Rattus norvegicus Drg2 (Developmentally regulated GTP binding protein 2)

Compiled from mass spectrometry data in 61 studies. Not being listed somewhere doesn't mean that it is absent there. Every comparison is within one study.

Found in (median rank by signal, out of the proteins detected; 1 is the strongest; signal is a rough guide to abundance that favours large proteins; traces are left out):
INS-1E cells	#620 of 6300 (2 studies, 190 to 1100)
INS-1 cells	#700 of 5000 (1 study)
neurointermediate lobe of pituitary	#990 of 7400 (2 studies, 960 to 1000)
cultured neuronal cells	#1100 of 6300 (1 study)
PC12 cells	#1100 of 3700 (2 studies, 910 to 1200)
NR8383 cells	#1400 of 6000 (1 study)
frontal cortex	#1400 of 5800 (2 studies, 1100 to 1800)
cerebellum molecular layer	#1400 of 5100 (1 study)
cerebellar white matter	#1300 of 4900 (1 study)
heart primordium	#1600 of 7200 (1 study)
trigeminal ganglion	#1300 of 4800 (1 study)
cardiac fibroblasts	#1100 of 2800 (1 study)
RCS cells	#1200 of 3400 (1 study)
oligodendrocyte precursor cells	#1300 of 3400 (1 study)
astrocytes	#1300 of 3700 (1 study)
primitive heart tube	#2000 of 7100 (1 study)
brain	#1900 of 6100 (2 studies, 1600 to 2200)
biotube graft	#980 of 1600 (1 study)
bone marrow mesenchymal stromal cells	#2200 of 7300 (1 study)
heart left ventricle	#1500 of 3400 (3 studies, 1400 to 2300)
nucleus accumbens	#2000 of 5900 (2 studies, 1400 to 2700)
thymus	#1700 of 3800 (1 study)
prostate	#1700 of 3900 (1 study)
Sertoli cells	#1800 of 4400 (1 study)
spermatids	#1800 of 4200 (1 study)
right ventricle	#2100 of 5300 (1 study)
left atrium	#2100 of 5600 (1 study)
kidney	#2400 of 7300 (3 studies, 2100 to 2600)
spinal cord	#2400 of 6700 (2 studies, 1100 to 3600)
lung	#2500 of 7600 (2 studies, 1900 to 3200)
submandibular gland	#2000 of 4700 (1 study)
kidney tubules	#2300 of 5900 (1 study)
right atrium	#2200 of 5700 (1 study)
left ventricle	#2200 of 5400 (1 study)
spermatocytes	#2000 of 4300 (1 study)
heart	#2100 of 4600 (5 studies, 1900 to 2600)
hippocampus	#2100 of 4800 (7 studies, 1500 to 2700)
medial amygdala	#2100 of 4500 (1 study)
R28 cells	#2100 of 4200 (1 study)
medial prefrontal cortex	#2200 of 4500 (1 study)
ovary	#1600 of 2400 (1 study)
cortical neurons	#2300 of 4700 (1 study)
liver	#2200 of 4100 (5 studies, 1000 to 2800)
testis	#2700 of 5600 (1 study)
glomerulus	#2900 of 6200 (1 study)
cerebral cortex	#2300 of 3900 (1 study)
neocortex	#2200 of 3300 (1 study)
skeletal muscle	#2300 of 3400 (1 study)
cardiomyocytes	#2500 of 4000 (3 studies, 1200 to 2800)

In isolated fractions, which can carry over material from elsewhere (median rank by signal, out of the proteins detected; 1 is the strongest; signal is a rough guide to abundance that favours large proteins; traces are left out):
INS-1E cells, cytoplasm	#64 of 6800 (1 study)
INS-1E cells, membranes	#940 of 9300 (1 study)
frontal cortex, synaptosomes	#1400 of 6700 (1 study)
INS-1E cells, nucleus	#2300 of 9300 (1 study)

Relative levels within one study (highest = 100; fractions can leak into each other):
fractions of INS-1E cells: cytoplasm 100, whole 26, membranes 5, nucleus 2

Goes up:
1 day of differentiation vs undifferentiated myoblasts, in membrane-enriched fraction of rat L6 myoblast cell line differentiated into myotubes: 1.3-fold (n=3)
3 days of differentiation vs undifferentiated myoblasts, in membrane-enriched fraction of rat L6 myoblast cell line differentiated into myotubes: 1.5-fold (n=3)
7-day myotubes vs undifferentiated myoblasts, in membrane-enriched fraction of rat L6 myoblast cell line differentiated into myotubes: 1.6-fold (n=3)

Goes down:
Torin1 vs untreated, wild type, in rat RCS chondrosarcoma cells: 1.5-fold (n=4)

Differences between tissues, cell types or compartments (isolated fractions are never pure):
cytoplasm vs total lysate, in Rattus norvegicus INS-1E cells: 2.6-fold higher (n=3)
membrane fraction vs total lysate, in Rattus norvegicus INS-1E cells: 6.4-fold lower (n=3)
nucleus vs total lysate, in Rattus norvegicus INS-1E cells: 15-fold lower (n=3)
lung vs kidney, in Rattus norvegicus: 1.6-fold lower (n=4)